Title: Xenopus tropicalis ganab (neutral alpha-glucosidase AB isoform X2) [A0A8J0QZ98]

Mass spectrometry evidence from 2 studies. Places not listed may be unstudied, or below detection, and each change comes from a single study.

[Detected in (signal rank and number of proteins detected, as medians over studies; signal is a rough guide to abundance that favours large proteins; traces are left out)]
- embryo | rank 62 of 1900 (1 study)
- back skin | rank 1000 of 2100 (1 study)
- toe tip with claw | rank 1100 of 2100 (1 study)
- toe tip | rank 1200 of 2300 (1 study)